## Man2b1 – Lysosomal alpha-mannosidase in Mus musculus (entries 1 to 202 of 405)

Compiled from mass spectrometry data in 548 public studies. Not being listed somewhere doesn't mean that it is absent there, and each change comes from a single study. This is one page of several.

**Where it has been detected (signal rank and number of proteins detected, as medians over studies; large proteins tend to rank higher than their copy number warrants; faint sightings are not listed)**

gonadal white adipose tissue — #49 of 1000 (1 study)
seminal vesicle fluid — #38 of 530 (2 studies, 28 to 48)
blood basophils — #130 of 3700 (1 study)
blood myeloid cells — #220 of 6000 (1 study)
MutuDC cells — #230 of 6400 (1 study)
reprogrammed hepatocytes — #200 of 3800 (1 study)
bone marrow-derived dendritic cells (Mus musculus with Murine coronavirus) — #210 of 2600 (1 study)
AML cells — #320 of 5600 (1 study)
podocytes — #360 of 7400 (1 study)
preosteoclasts — #320 of 5600 (1 study)
peritoneal mast cells — #320 of 4700 (1 study)
lineage-negative bone marrow cells — #300 of 4000 (1 study)
nucleus pulposus — #320 of 4300 (1 study)
Hoxb8-derived neutrophils — #320 of 3900 (1 study)
macrophages — #380 of 5500 (2 studies, 350 to 410)
mast cells — #460 of 6600 (1 study)
peritoneal exudate cells — #390 of 4700 (1 study)
peritoneal macrophages — #490 of 6800 (1 study)
lung neutrophils — #390 of 4000 (2 studies, 160 to 620)
cerebrospinal fluid — #190 of 900 (8 studies, middle half 160 to 210)
bone marrow-derived dendritic cells — #350 of 2900 (2 studies, 140 to 560)
bone marrow-derived macrophages (Mus musculus with Mycobacterium avium) — #310 of 2100 (1 study)
bone marrow neutrophils — #410 of 3700 (4 studies, 220 to 520)
bronchoalveolar lavage fluid — #320 of 1900 (2 studies, 300 to 340)
saliva — #390 of 2700 (1 study)
splenic red pulp macrophages — #610 of 6400 (1 study)
Th17 cells — #600 of 6000 (1 study)
3T3-L1 adipocytes — #430 of 3000 (1 study)
urine — #190 of 600 (4 studies, 170 to 260)
blood serum — #210 of 680 (4 studies, 150 to 320)
dorsal root ganglion macrophages — #350 of 1900 (1 study)
Hoxb8-derived macrophages — #580 of 5100 (2 studies, 550 to 610)
liver endothelial cells — #530 of 4100 (1 study)
feces (microbial community with Mus musculus) — #230 of 750 (1 study)
ascites — #330 of 1500 (2 studies, 270 to 390)
blood plasma — #240 of 760 (13 studies, middle half 200 to 280)
J774A.1 cells — #670 of 5900 (1 study)
skin fibroblasts — #640 of 5400 (1 study)
MIN6 cells — #690 of 5600 (2 studies, 650 to 720)
synovial fluid — #420 of 2000 (1 study)
hematopoietic progenitor cells — #780 of 6600 (1 study)
seminal vesicle — #230 of 560 (1 study)
cultured microglia — #830 of 7000 (1 study)
forearm bone — #820 of 6400 (1 study)
bone marrow-derived macrophages — #620 of 3600 (13 studies, middle half 280 to 680)
alveolar macrophages — #660 of 4000 (1 study)
pelvis — #830 of 6100 (1 study)
hepatocytes — #860 of 6600 (3 studies, 440 to 1000)
sperm — #700 of 4200 (3 studies, 300 to 840)
kidney (Mus musculus with Mouse kidney parvovirus) — #500 of 2100 (1 study)
brain interstitial fluid — #250 of 510 (1 study)
femur — #880 of 6200 (1 study)
bone marrow inflammatory monocytes — #940 of 6700 (1 study)
bone marrow monocytes — #740 of 4100 (1 study)
hematopoietic stem cells — #830 of 5100 (2 studies, 820 to 850)
bone marrow myeloid cells — #200 of 300 (1 study)
calvaria — #810 of 4600 (1 study)
submandibular gland — #750 of 3900 (1 study)
microglia — #930 of 6000 (9 studies, middle half 590 to 1400)
blood progenitor cells — #1100 of 8300 (1 study)
primary hepatocytes — #880 of 4900 (2 studies, 610 to 1100)
pancreatic beta cells — #660 of 2700 (2 studies, 280 to 1000)
pancreatic islets — #1000 of 5900 (5 studies, 530 to 1000)
bone marrow — #900 of 4400 (4 studies, 500 to 1200)
mini-oocytes — #1000 of 6000 (1 study)
spinal cord macrophages — #1200 of 8400 (1 study)
Hoxb8 progenitor cells — #940 of 4800 (1 study)
fibroblasts — #1200 of 7900 (1 study)
intestinal crypts — #910 of 4100 (1 study)
EpH4 cells — #640 of 1800 (1 study)
frontal cortex — #1000 of 4200 (1 study)
cytotoxic T cells — #1300 of 6600 (5 studies, 1000 to 1600)
colon epithelium (Mus musculus with Citrobacter rodentium) — #1300 of 6300 (1 study)
hepatocellular carcinoma tumor — #560 of 1100 (1 study)
leukemia stem cells — #1300 of 6100 (2 studies, 900 to 1800)
Y1 cells — #1000 of 3400 (1 study)
gonadal white adipocytes — #1600 of 7600 (1 study)
kidney tubules — #1400 of 6100 (2 studies, 1200 to 1600)
monocytic MDSCs — #780 of 1900 (1 study)
immortalized bone marrow-derived macrophages — #1200 of 4400 (5 studies, 690 to 2000)
epididymal white adipose tissue — #1300 of 4800 (5 studies, 850 to 2600)
tear fluid — #670 of 1300 (2 studies, 360 to 970)
Th2 cells — #1600 of 7200 (2 studies, 1400 to 1700)
liver sinusoidal endothelial cells — #1500 of 6500 (1 study)
Hoxb8-FL cells — #950 of 2600 (1 study)
liver — #1300 of 4800 (87 studies, middle half 1000 to 1600)
osteoclasts — #1100 of 3400 (1 study)
B16 cells — #1500 of 5600 (1 study)
colon epithelial cells — #1500 of 5800 (4 studies, 1200 to 3000)
spleen — #1600 of 6300 (12 studies, middle half 1400 to 1800)
cortical GFP-negative cells — #1300 of 3900 (2 studies, 1100 to 1400)
ileum — #1600 of 6100 (1 study)
intestine — #1600 of 6000 (4 studies, 720 to 2500)
liver-recruited macrophages — #1400 of 4600 (1 study)
astrocytes — #1800 of 6800 (2 studies, 1100 to 2600)
forebrain — #1900 of 7600 (1 study)
ear dermis — #980 of 2000 (1 study)
RAW264.7 cells — #1600 of 5100 (4 studies, 160 to 1800)
retinal progenitor cells — #1500 of 4700 (1 study)
distal colon — #1700 of 6000 (1 study)
γδT17 cells — #1800 of 6100 (1 study)
large intestine — #1900 of 7300 (1 study)
mammary xenograft tumor (Homo sapiens with Mus musculus) — #2100 of 8100 (1 study)
activated splenocytes — #1600 of 5000 (1 study)
back skin dermis — #1000 of 1900 (1 study)
cortical astrocytes — #1900 of 6500 (1 study)
thymus — #2100 of 7800 (3 studies, 1900 to 2800)
proximal colon — #1800 of 5900 (1 study)
subcutaneous white adipose tissue — #1800 of 6100 (3 studies, 1300 to 2200)
spinal cord stem cell cultures — #1700 of 4900 (1 study)
CD4+ T cells — #2000 of 7100 (7 studies, 1600 to 4000)
calvarial osteoblasts — #1700 of 4800 (1 study)
cortex — #1900 of 6700 (1 study)
spermatocytes — #2000 of 7000 (1 study)
IMG microglial cells — #2100 of 7700 (2 studies, 1600 to 2600)
visceral adipose tissue — #1900 of 6300 (2 studies, 1400 to 2400)
N9 microglia — #1900 of 6300 (1 study)
glomeruli — #2400 of 9700 (1 study)
LLC cells — #1800 of 5500 (1 study)
natural killer cells — #1700 of 4600 (2 studies, 1400 to 2000)
cancer-associated fibroblasts — #1900 of 5500 (1 study)
T cells — #2000 of 6100 (3 studies, 1500 to 2200)
aorta — #1800 of 4800 (1 study)
aortic arch — #1100 of 1700 (1 study)
ovary — #2200 of 6900 (2 studies, 2000 to 2400)
induced regulatory T cells — #1600 of 3800 (1 study)
intestinal epithelial cells — #2300 of 7300 (1 study)
kidney — #1900 of 5200 (23 studies, middle half 1500 to 2500)
activated T cells — #1300 of 2300 (1 study)
intestinal organoids — #1800 of 4600 (3 studies, 1800 to 1900)
diaphragm — #2200 of 6100 (1 study)
Ba/F3 cells — #1900 of 4900 (3 studies, 690 to 2000)
glomerulus — #2200 of 6100 (3 studies, 1900 to 2700)
jejunum — #2100 of 5400 (3 studies, 950 to 2200)
spinal cord neural stem cells — #2100 of 5400 (1 study)
pancreas — #2400 of 7000 (3 studies, 76 to 2800)
pericytes — #2000 of 5000 (1 study)
cardiac outflow tract — #2300 of 6200 (1 study)
prostate — #1600 of 3100 (2 studies, 1500 to 1700)
right atrium — #2200 of 5500 (1 study)
cortical cultures (Mus musculus with Human alphaherpesvirus 1) — #1900 of 4100 (1 study)
gonadal adipose tissue — #2400 of 6400 (1 study)
embryonic fibroblasts — #2400 of 6400 (19 studies, middle half 2000 to 2800)
pancreatic ductal adenocarcinoma xenograft (Homo sapiens with Mus musculus) — #1600 of 2800 (1 study)
brain endothelial cells — #2100 of 4900 (4 studies, 2000 to 2300)
muscle — #1800 of 3500 (1 study)
left atrium — #2300 of 5500 (1 study)
BV-2 cells — #2400 of 6100 (4 studies, 800 to 3000)
lung — #2400 of 6000 (16 studies, middle half 1700 to 2800)
skin — #1600 of 2700 (3 studies, 1300 to 2900)
activated CD4+ T cells — #2100 of 4600 (2 studies, 1800 to 2500)
immortalized macrophages — #1800 of 3400 (2 studies, 1300 to 2300)
lymph node T cells — #2600 of 7000 (1 study)
embryo head — #2700 of 7400 (1 study)
small intestine — #2400 of 6000 (2 studies, 2100 to 2700)
small intestine epithelium — #2000 of 4200 (2 studies, 1600 to 2500)
T-cell blasts — #2000 of 4100 (1 study)
cortical cultures — #2100 of 4200 (1 study)
MH22a cells — #2500 of 6300 (1 study)
cortico-hippocampal neurons — #2000 of 3800 (1 study)
colon — #2100 of 4400 (8 studies, middle half 1700 to 2500)
naive CD4+ T cells — #2000 of 3800 (1 study)
primary neurons — #3100 of 9200 (1 study)
CD8+ T cells — #2700 of 6500 (14 studies, middle half 2000 to 3300)
adipose tissue — #2700 of 6500 (1 study)
BMA3.1A7 cells — #2400 of 5500 (1 study)
testis — #2800 of 7200 (5 studies, 1900 to 3600)
stomach — #2900 of 7700 (3 studies, 2500 to 3200)
mIMCD-3 cells — #2400 of 5100 (2 studies, 1600 to 3200)
forepaw — #2000 of 3500 (1 study)
neuroblastoma tumor — #3100 of 8200 (2 studies, 1600 to 4600)
muscle stem cells — #2600 of 5900 (2 studies, 1800 to 3300)
spermatogonia — #2900 of 7300 (1 study)
subcutaneous adipose tissue — #2700 of 6200 (2 studies, 2400 to 3000)
soleus muscle — #2400 of 4800 (3 studies, 1300 to 3300)
skeletal muscle — #3000 of 7500 (2 studies, 2500 to 3500)
cecum — #2300 of 4200 (1 study)
preMegE bone marrow progenitors — #2300 of 4200 (1 study)
pancreatic epithelial cells — #2600 of 5400 (1 study)
bEnd.3 cells — #2600 of 5300 (2 studies, 1500 to 3700)
lung fibroblasts — #3000 of 7100 (1 study)
spleen T cells — #2100 of 3300 (1 study)
GT1-7 cells — #2200 of 3700 (1 study)
kidney glomerulus — #3400 of 8800 (1 study)
lung tumor — #2500 of 5000 (2 studies, 2200 to 2900)
sciatic nerve — #2800 of 5800 (4 studies, 1700 to 3900)
back skin — #2200 of 3600 (1 study)
brown adipose tissue — #2900 of 6000 (4 studies, 1600 to 4200)
hippocampus — #3100 of 6800 (7 studies, 220 to 5200)
LM3 cells — #2800 of 5800 (1 study)
cortical neurons — #3000 of 6500 (4 studies, 1900 to 4000)
pancreatic cancer cells — #3200 of 7100 (1 study)
pluripotent stem cells — #3200 of 7000 (1 study)
inhibitory forebrain neurons — #2400 of 3800 (1 study)
B cells — #3200 of 6800 (2 studies, 2400 to 4000)
thoracic aorta — #3500 of 7900 (1 study)
ML-1 cells — #3300 of 7000 (1 study)
striatum — #3700 of 8800 (1 study)
paw skin — #3300 of 6900 (2 studies, 3000 to 3600)
left ventricle — #2800 of 4900 (1 study)
B16-F10 cells — #3500 of 7400 (1 study)
heart left ventricle — #2700 of 4600 (2 studies, 2600 to 2900)